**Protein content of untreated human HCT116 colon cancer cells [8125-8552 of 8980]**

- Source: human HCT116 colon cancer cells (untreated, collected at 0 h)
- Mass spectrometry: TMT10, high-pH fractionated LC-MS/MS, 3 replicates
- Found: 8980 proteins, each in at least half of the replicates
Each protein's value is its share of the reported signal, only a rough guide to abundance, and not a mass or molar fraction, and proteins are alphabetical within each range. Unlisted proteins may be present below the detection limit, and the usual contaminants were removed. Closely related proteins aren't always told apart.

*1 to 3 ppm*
ATP-binding cassette sub-family C member 10 (ABCC10); ATP-binding cassette sub-family C member 3 (ABCC3); Alpha/beta hydrolase domain-containing protein 17A (ABHD17A); 1-acylglycerol-3-phosphate O-acyltransferase ABHD5 (ABHD5); Protein Abitram (ABITRAM); Tartrate-resistant acid phosphatase type 5 (ACP5); Acyl-CoA synthetase short-chain family member 3, mitochondrial (ACSS3); Disintegrin and metalloproteinase domain-containing protein 23 (ADAM23); Arf-GAP with dual PH domain-containing protein 1 (ADAP1).
Adhesion G protein-coupled receptor L1 (ADGRL1); Adiponectin receptor protein 2 (ADIPOR2); Akirin-1 (AKIRIN1); Alkaline phosphatase, placental type (ALPP); ALX homeobox protein 1 (ALX1); Amphoterin-induced protein 2 (AMIGO2); Ankyrin repeat and EF-hand domain-containing protein 1 (ANKEF1); Apolipoprotein D (APOD); Arginase-1 (ARG1).
Rho GTPase-activating protein 31 (ARHGAP31); Rho guanine nucleotide exchange factor 17 (ARHGEF17); Rho guanine nucleotide exchange factor 3 (ARHGEF3); ADP-ribosylation factor-like protein 15 (ARL15); ADP-ribosylation factor-like protein 6-interacting protein 6 (ARL6IP6); Armadillo repeat-containing X-linked protein 5 (ARMCX5); Aryl hydrocarbon receptor nuclear translocator 2 (ARNT2); Arf-GAP with SH3 domain, ANK repeat and PH domain-containing protein 3 (ASAP3); Ankyrin repeat and SOCS box protein 1 (ASB1).
Ankyrin repeat and SOCS box protein 7 (ASB7); Cyclic AMP-dependent transcription factor ATF-6 beta (ATF6B); Cysteine protease ATG4A (ATG4A); Plasma membrane calcium-transporting ATPase 2 (ATP2B2); Phospholipid-transporting ATPase IC (ATP8B1); Ataxin-7-like protein 1 (ATXN7L1); Queuosine-tRNA galactosyltransferase (B3GNTL1); Beta-1,4-galactosyltransferase 3 (B4GALT3); Bargin (BARGIN).
RNA 5'-monophosphate methyltransferase (BCDIN3D); B-cell lymphoma 3 protein (BCL3); Bridge-like lipid transfer protein family member 1 (BLTP1); Bone morphogenetic protein 1 (BMP1); B box and SPRY domain-containing protein (BSPRY); BTB/POZ domain-containing protein 10 (BTBD10); Protein BTG1 (BTG1); Protein BTG3 (BTG3); Uncharacterized protein C15orf61 (C15orf61).
Uncharacterized protein C1orf159 (C1orf159); C2 calcium-dependent domain-containing protein 4C (C2CD4C); Uncharacterized protein C6orf132 (C6orf132); Calcium-binding protein 39-like (CAB39L); CDK5 and ABL1 enzyme substrate 2 (CABLES2); Caspase recruitment domain-containing protein 8 (CARD8); Coiled-coil domain-containing protein 102B (CCDC102B); Serine-rich coiled-coil domain-containing protein 2 (CCSER2); Cadherin-19 (CDH19).
Centromere protein W (CENPW); Complement factor D (CFD); Cell growth regulator with EF hand domain protein 1 (CGREF1); Choline/ethanolamine kinase (CHKB); Carbohydrate sulfotransferase 12 (CHST12); CXADR-like membrane protein (CLMP); UMP-CMP kinase 2, mitochondrial (CMPK2); CKLF-like MARVEL transmembrane domain-containing protein 7 (CMTM7); Cytochrome c oxidase assembly factor 4 homolog, mitochondrial (COA4).
Cytochrome c oxidase subunit 8A, mitochondrial (COX8A); Peroxisomal carnitine O-octanoyltransferase (CROT); Beta-catenin-interacting protein 1 (CTNNBIP1); Sterol 26-hydroxylase, mitochondrial (CYP27A1); DDB1- and CUL4-associated factor 4 (DCAF4); Serine/threonine-protein kinase DCLK2 (DCLK2); Protein artemis (DCLRE1C); Sphingolipid delta(4)-desaturase DES1 (DEGS1); GATOR1 complex protein DEPDC5 (DEPDC5).
Dehydrogenase/reductase SDR family member 13 (DHRS13); DnaJ homolog subfamily C member 12 (DNAJC12); Zinc finger protein neuro-d4 (DPF1); Dual specificity protein phosphatase 22 (DUSP22); Dual specificity protein phosphatase 6 (DUSP6); Decapping and exoribonuclease protein (DXO); Dynein light chain Tctex-type protein 2B (DYNLT2B); Transcription factor E2F5 (E2F5); ER degradation-enhancing alpha-mannosidase-like protein 1 (EDEM1).
Endonuclease/exonuclease/phosphatase family domain-containing protein 1 (EEPD1); Eukaryotic translation initiation factor 4E-binding protein 2 (EIF4EBP2); ELAV-like protein 4 (ELAVL4/ELAVL2); Very long chain fatty acid elongase 6 (ELOVL6); Enkurin domain-containing protein 1 (ENKD1); Band 4.1-like protein 4B (EPB41L4B); DNA excision repair protein ERCC-8 (ERCC8); Protein phosphatase EYA1 (EYA1); Proteinase-activated receptor 1 (F2R).
40-kDa huntingtin-associated protein (F8A1); Fanconi anemia core complex-associated protein 20 (FAAP20); Protein FAM219B (FAM219B); Protein FAM50B (FAM50B); Fas-activated serine/threonine kinase (FASTK); Fibrosin-1-like protein (FBRSL1); F-box/LRR-repeat protein 4 (FBXL4); F-box only protein 31 (FBXO31); F-box/WD repeat-containing protein 8 (FBXW8).
Fasciculation and elongation protein zeta-2 (FEZ2); Acyl-coenzyme A diphosphatase FITM2 (FITM2); Forkhead box protein R2 (FOXR2); Fibroblast growth factor receptor substrate 2 (FRS2/FRS3); Tyrosine-protein kinase Fyn (FYN); Gamma-aminobutyric acid receptor-associated protein-like 1 (GABARAPL1); Galactocerebrosidase (GALC); Polypeptide N-acetylgalactosaminyltransferase 11 (GALNT11); GAS2-like protein 1 (GAS2L1).
Gap junction beta-2 protein (GJB2); Gap junction beta-3 protein (GJB3); Zinc finger protein GLI2 (GLI2); Glycosylated lysosomal membrane protein (GLMP); Glutamate dehydrogenase 2, mitochondrial (GLUD2); Guanine nucleotide-binding protein G(I)/G(S)/G(O) subunit gamma-11 (GNG11); G patch domain and ankyrin repeat-containing protein 1 (GPANK1); G patch domain-containing protein 3 (GPATCH3); Transmembrane glycoprotein NMB (GPNMB).
Glutathione S-transferase Mu 4 (GSTM4); General transcription factor IIH subunit 5 (GTF2H5); Protein HEG homolog 1 (HEG1); Zinc finger protein 40 (HIVEP1); Homeobox protein Hox-A3 (HOXA3/HOXB3/HOXD3); Homeobox protein Hox-B6 (HOXB6/HOXA7); BLOC-3 complex member HPS1 (HPS1); Hydroxyacyl-thioester dehydratase type 2, mitochondrial (HTD2); Iduronate 2-sulfatase (IDS).
Alpha-L-iduronidase (IDUA); Radiation-inducible immediate-early gene IEX-1 (IER3); Insulin-like growth factor-binding protein complex acid labile subunit (IGFALS); Insulin-like growth factor-binding protein 7 (IGFBP7); Interleukin-13 receptor subunit alpha-1 (IL13RA1); Mitochondrial inner membrane protease subunit 2 (IMMP2L); Innate immunity activator protein (INAVA); INO80 complex subunit E (INO80E); IQ calmodulin-binding motif-containing protein 1 (IQCB1).
Interferon regulatory factor 5 (IRF5); Insulin gene enhancer protein ISL-1 (ISL1/ISL2); Integrin alpha-9 (ITGA9); Centromere protein R (ITGB3BP); Inositol 1,4,5-trisphosphate receptor-interacting protein-like 1 (ITPRIPL1); Inositol 1,4,5-trisphosphate receptor-interacting protein-like 2 (ITPRIPL2); Tyrosine-protein kinase JAK2 (JAK2); Josephin-1 (JOSD1); Jerky protein homolog-like (JRKL).
Katanin-interacting protein (KATNIP); BTB/POZ domain-containing protein KCTD21 (KCTD21); BTB/POZ domain-containing protein KCTD6 (KCTD6); Lysine-specific demethylase 4D (KDM4D); Inactive histone-lysine N-methyltransferase 2E (KMT2E); Histone-lysine N-methyltransferase KMT5B (KMT5B); KICSTOR complex protein kaptin (KPTN); Limb region 1 protein homolog (LMBR1); Phosphatidate phosphatase LPIN3 (LPIN3).
Leucine-rich repeat and fibronectin type III domain-containing protein 1 (LRFN1); Leucine-rich repeat and fibronectin type-III domain-containing protein 3 (LRFN3); Low-density lipoprotein receptor-related protein 4 (LRP4); Leucine-rich repeat-containing protein 45 (LRRC45); Volume-regulated anion channel subunit LRRC8B (LRRC8B); U7 snRNA-associated Sm-like protein LSm10 (LSM10); serine--tRNA ligase (M0R2C6); Alpha-mannosidase 2x (MAN2A2); Mitogen-activated protein kinase kinase kinase 11 (MAP3K11).
N6-Methyl-AMP deaminase (MAPDA); Membrane-bound transcription factor site-2 protease (MBTPS2); Guanine nucleotide exchange factor DBS (MCF2L); Induced myeloid leukemia cell differentiation protein Mcl-1 (MCL1); Mucolipin-1 (MCOLN1); E3 ubiquitin-protein ligase Mdm2 (MDM2); Malignant fibrous histiocytoma-amplified sequence 1 (MFHAS1); Lysosomal dipeptide transporter MFSD1 (MFSD1); Hippocampus abundant transcript 1 protein (MFSD14A).
Major facilitator superfamily domain-containing protein 6 (MFSD6); Mesoderm induction early response protein 2 (MIER2); Ubiquitin carboxyl-terminal hydrolase MINDY-1 (MINDY1); Myeloid leukemia factor 1 (MLF1); Protein AF-9 (MLLT3); Carbohydrate-responsive element-binding protein (MLXIPL); Methylmalonic aciduria type A protein, mitochondrial (MMAA); Max-binding protein MNT (MNT); Small ribosomal subunit protein uS14m (MRPS14).
Myb/SANT-like DNA-binding domain-containing protein 4 (MSANTD4); Unconventional myosin-IXa (MYO9A); Myelin regulatory factor (MYRF); Mitotic-spindle organizing protein 1 (MZT1); Neurocalcin-delta (NCALD); Serine/threonine-protein kinase Nek2 (NEK2); NIPA-like protein 3 (NIPAL3); Neuronal PAS domain-containing protein 2 (NPAS2); Oxysterols receptor LXR-beta (NR1H2).
Diphosphoinositol polyphosphate phosphohydrolase 3-beta (NUDT11/NUDT10); NTF2-related export protein 1 (NXT1); 2-oxoglutarate dehydrogenase-like, mitochondrial (OGDHL); ORM1-like protein 3 (ORMDL3); Phosphoprotein associated with glycosphingolipid-enriched microdomains 1 (PAG1); Polycomb group RING finger protein 1 (PCGF1); Polycomb group RING finger protein 5 (PCGF5); cGMP-inhibited 3',5'-cyclic phosphodiesterase 3B (PDE3B); Serine/threonine-protein kinase PDIK1L (PDIK1L).
Peroxisome assembly protein 26 (PEX26); Phosphatase and actin regulator 2 (PHACTR2); Polyhomeotic-like protein 1 (PHC1); Phosphatidylinositol N-acetylglucosaminyltransferase subunit H (PIGH); Phosphatidylinositol 4-phosphate 3-kinase C2 domain-containing subunit beta (PIK3C2B); Membrane-associated phosphatidylinositol transfer protein 2 (PITPNM2); Pleckstrin homology domain-containing family G member 2 (PLEKHG2); Pleckstrin homology domain-containing family M member 1 (PLEKHM1); Phospholipid phosphatase 3 (PLPP3).
Polyisoprenoid diphosphate/phosphate phosphohydrolase PLPP6 (PLPP6); Phospholipid scramblase 3 (PLSCR3); POC1 centriolar protein homolog B (POC1B); POTE ankyrin domain family member I (POTEI); Protein phosphatase 1 regulatory subunit 14C (PPP1R14C); Serine/threonine-protein phosphatase 2A 56 kDa regulatory subunit beta isoform (PPP2R5B); Protein PPP4R3C (PPP4R3C); Protein kinase C theta type (PRKCQ); Protein arginine N-methyltransferase 2 (PRMT2).
Prostasin (PRSS8); Ras-related protein Rab-30 (RAB30); Ras-related protein Rab-36 (RAB36); Ras-related protein Rab-7b (RAB7B); DNA repair and recombination protein RAD54-like (RAD54L); RPA-related protein RADX (RADX); Ral GTPase-activating protein subunit alpha-2 (RALGAPA2); RAPGEF2; RNA-binding protein 41 (RBM41).
RNA-binding protein with multiple splicing 2 (RBPMS2); Reticulocalbin-3 (RCN3); Reticulophagy regulator 2 (RETREG2); DNA polymerase zeta catalytic subunit (REV3L); Required for excision 1-B domain-containing protein (REX1BD); Refilin-B (RFLNB); DNA-binding protein RFX7 (RFX7); Regulator of G-protein signaling 19 (RGS19); Rho-related GTP-binding protein RhoQ (RHOQ).
RILP-like protein 2 (RILPL2); Ras and Rab interactor 3 (RIN3); Receptor-interacting serine/threonine-protein kinase 4 (RIPK4); Retinaldehyde-binding protein 1 (RLBP1); RING finger protein 11 (RNF11); E3 ubiquitin-protein ligase Arkadia (RNF111); E3 ubiquitin-protein ligase RNF135 (RNF135); RING finger protein 145 (RNF145); E3 ubiquitin-protein ligase NRDP1 (RNF41).
RING-box protein 2 (RNF7); Runt-related transcription factor 3 (RUNX3); Protein S100-A3 (S100A3); Sphingosine 1-phosphate receptor 2 (S1PR2); Sarcoma antigen 1 (SAGE1); SAYSvFN domain-containing protein 1 (SAYSD1); Lathosterol oxidase (SC5D); Sodium channel modifier 1 (SCNM1); Ethanolaminephosphotransferase 1 (SELENOI).
Semaphorin-6B (SEMA6B); Serine incorporator 5 (SERINC5); Histone-lysine N-methyltransferase SETD1B (SETD1B); Histone-lysine N-methyltransferase SETD5 (SETD5); Swi5-dependent recombination DNA repair protein 1 homolog (SFR1); Shugoshin 1 (SGO1); SH3 and multiple ankyrin repeat domains protein 2 (SHANK2); SUMO-interacting motif-containing protein 1 (SIMC1); Sodium/bile acid cotransporter 7 (SLC10A7).
Peroxisomal membrane protein PMP34 (SLC25A17); Mitochondrial 2-oxodicarboxylate carrier (SLC25A21); Mitoferrin-2 (SLC25A28); Mitochondrial coenzyme A transporter SLC25A42 (SLC25A42); Equilibrative nucleoside transporter 2 (SLC29A2); Solute carrier family 35 member F6 (SLC35F6); Solute carrier family 49 member 4 (SLC49A4); Sodium- and chloride-dependent glycine transporter 1 (SLC6A9); Solute carrier organic anion transporter family member 3A1 (SLCO3A1).
SMC5-SMC6 complex localization factor protein 2 (SLF2); Structure-specific endonuclease subunit SLX4 (SLX4); Zinc finger protein SNAI1 (SNAI1); Sorting nexin-10 (SNX10); Sorting nexin-25 (SNX25); VPS10 domain-containing receptor SorCS1 (SORCS1); Transcription factor Sp4 (SP4); Transcription factor Sp6 (SP6); Sperm surface protein Sp17 (SPA17).
Signal peptide peptidase-like 2B (SPPL2B); DNA-dependent metalloprotease SPRTN (SPRTN); CMP-N-acetylneuraminate-beta-galactosamide-alpha-2,3-sialyltransferase 1 (ST3GAL1); Beta-galactoside alpha-2,6-sialyltransferase 1 (ST6GAL1); START domain-containing protein 10 (STARD10); StAR-related lipid transfer protein 5 (STARD5); Serine/threonine-protein kinase 17B (STK17B); Striatin-interacting protein 2 (STRIP2); Syntaxin-1A (STX1A).
Sushi domain-containing protein 5 (SUSD5); DNA repair protein SWI5 homolog (SWI5); Tyrosine-protein kinase SYK (SYK); Synaptotagmin-like protein 3 (SYTL3); Tumor-associated calcium signal transducer 2 (TACSTD2); Transcriptional adapter 2-alpha (TADA2A); Transcription initiation factor TFIID subunit 4B (TAF4B); TBC1 domain family member 12 (TBC1D12); T-box transcription factor TBX2 (TBX2).
Tectonic-1 (TCTN1); Tectonic-2 (TCTN2); Tudor domain-containing protein 15 (TDRD15); Transcription factor Dp-2 (TFDP2); Tigger transposable element-derived protein 2 (TIGD2); Toll-like receptor 3 (TLR3); TM2 domain-containing protein 3 (TM2D3); Transmembrane and coiled-coil domain-containing protein 4 (TMCO4); Transmembrane protein 120A (TMEM120A).
Transmembrane protein 17 (TMEM17); Transmembrane protein 242 (TMEM242); Transmembrane protein 50A (TMEM50A); Tumor necrosis factor receptor superfamily member 21 (TNFRSF21); Tumor necrosis factor receptor superfamily member 6B (TNFRSF6B); TNFAIP3-interacting protein 2 (TNIP2); Protein Tob2 (TOB2); Cellular tumor antigen p53 (TP53); Tumor protein p73 (TP73).
Protein-tyrosine sulfotransferase 1 (TPST1); E3 ubiquitin-protein ligase TRAIP (TRAIP); E3 ubiquitin-protein ligase TRIM35 (TRIM35); E3 ubiquitin-protein ligase TRIM7 (TRIM7); tRNA (adenine(37)-N6)-methyltransferase (TRMO); Transient receptor potential cation channel subfamily M member 4 (TRPM4); Transient receptor potential cation channel subfamily M member 7 (TRPM7); Tetraspanin-9 (TSPAN9); TPA-induced transmembrane protein (TTMP).
Tubulin delta chain (TUBD1); Tubby-related protein 4 (TULP4); Ubiquitin-conjugating enzyme E2 Q2 (UBE2Q2); UBAP1-MVB12-associated (UMA)-domain containing protein 1 (UMAD1); Protein unc-13 homolog D (UNC13D); Unk like zinc finger (UNKL); Ubiquitin carboxyl-terminal hydrolase 30 (USP30); Ubiquitin carboxyl-terminal hydrolase 37 (USP37); Vesicle-associated membrane protein 2 (VAMP2).
von Hippel-Lindau disease tumor suppressor (VHL); Very low-density lipoprotein receptor (VLDLR); WAS/WASL-interacting protein family member 1 (WIPF1); Carbohydrate deacetylase (YDJC); Zinc finger BED domain-containing protein 6 (ZBED6); Zinc finger and BTB domain-containing protein 3 (ZBTB3); Zinc finger and BTB domain-containing protein 45 (ZBTB45); Zinc finger CCCH domain-containing protein 10 (ZC3H10); Probable ribonuclease ZC3H12C (ZC3H12C).
Zinc finger CCHC domain-containing protein 14 (ZCCHC14); Palmitoyltransferase ZDHHC18 (ZDHHC18); Palmitoyltransferase ZDHHC7 (ZDHHC7); Zinc finger E-box-binding homeobox 2 (ZEB2); Zinc finger protein ZFAT (ZFAT); Zinc finger protein with KRAB and SCAN domains 4 (ZKSCAN4); Zinc finger protein 174 (ZNF174); Zinc finger protein 3 (ZNF3); Zinc finger protein 354A (ZNF354A).
Zinc finger protein 408 (ZNF408); Zinc finger protein 611 (ZNF611/ZNF578); Zinc finger protein 616 (ZNF616); Zinc finger protein 625 (ZNF625/ZNF124); Zinc finger protein 646 (ZNF646); Zinc finger protein 692 (ZNF692); Zinc finger protein 746 (ZNF746); Zinc finger protein 777 (ZNF777); Zinc finger and SCAN domain-containing protein 21 (ZSCAN21).
Zinc finger and SCAN domain-containing protein 5A (ZSCAN5A); Zinc finger SWIM domain-containing protein 1 (ZSWIM1).

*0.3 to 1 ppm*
Arf-GAP with coiled-coil, ANK repeat and PH domain-containing protein 3 (ACAP3); Adhesion G protein-coupled receptor E2 (ADGRE2); AP-3 complex subunit beta-2 (AP3B2); BCLAF1 and THRAP3 family member 3 (BCLAF3); BCL-6 corepressor-like protein 1 (BCORL1); Protein C19orf12 (C19orf12); Caspase-10 (CASP10); Cell adhesion molecule-related/down-regulated by oncogenes (CDON); Centrosomal protein of 63 kDa (CEP63); Coiled-coil-helix-coiled-coil-helix domain-containing protein 7 (CHCHD7); Casein kinase I isoform gamma-2 (CSNK1G2); 5' exonuclease Apollo (DCLRE1B); DENN domain-containing protein 2B (DENND2B); D-aminoacyl-tRNA deacylase 2 (DTD2).
EVI5-like protein (EVI5L); Protein FAM110A (FAM110A); Protein FAM53B (FAM53B); F-box/LRR-repeat protein 15 (FBXL15); Fibroblast growth factor receptor 1 (FGFR1); Forkhead box protein O1 (FOXO1); Inactive glutathione hydrolase 2 (GGT2P/GGT3P/GGT1); Glucocorticoid-induced transcript 1 protein (GLCCI1); G-protein coupled receptor-associated sorting protein 2 (GPRASP2); Argininosuccinate lyase (H7C0S8); Inositol polyphosphate multikinase (IPMK); Inositol-trisphosphate 3-kinase A (ITPKA); Kalirin (KALRN); KICSTOR subunit 2 (KICS2).
Krueppel-like factor 4 (KLF4); LHFPL tetraspan subfamily member 2 protein (LHFPL2); LIM domain-containing protein 2 (LIMD2); Mpv17-like protein 2 (MPV17L2); NEDD4 family-interacting protein 2 (NDFIP2); Neuromedin-U (NMU); COUP transcription factor 1 (NR2F1); Neuronal cell adhesion molecule (NRCAM); Pituitary homeobox 1 (PITX1/PITX2); Plexin-B1 (PLXNB1); DNA polymerase delta subunit 4 (POLD4); Retinoic acid receptor gamma (RARG); RB-associated KRAB zinc finger protein (RBAK); Regulatory factor X-associated protein (RFXAP).
Ribonuclease P protein subunit p25 (RPP25); Scavenger receptor class A member 5 (SCARA5); SERTA domain-containing protein 4 (SERTAD4); Solute carrier family 35 member C2 (SLC35C2); Protein SLX4IP (SLX4IP); TATA box-binding protein-associated factor RNA polymerase I subunit D (TAF1D); TERF1-interacting nuclear factor 2 (TINF2); Transmembrane channel-like protein 6 (TMC6); Transmembrane and coiled-coil domains protein 1 (TMCC1); Transmembrane protein 161B (TMEM161B); Transmembrane protein 39A (TMEM39A); Protein Tob1 (TOB1); Mitochondrial import receptor subunit TOM40B (TOMM40L); Two pore channel protein 1 (TPCN1).
Testis-specific Y-encoded-like protein 4 (TSPYL4); V-type immunoglobulin domain-containing suppressor of T-cell activation (VSIR); von Willebrand factor A domain-containing protein 5A (VWA5A); WW domain-containing oxidoreductase (WWOX); Palmitoyltransferase ZDHHC2 (ZDHHC2); Zinc finger protein 267 (ZNF267); Zinc finger protein 440 (ZNF440/ZNF69/ZNF700); Zinc finger protein 45 (ZNF45); Ubiquitin thioesterase ZRANB1 (ZRANB1); Zinc finger SWIM domain-containing protein 7 (ZSWIM7).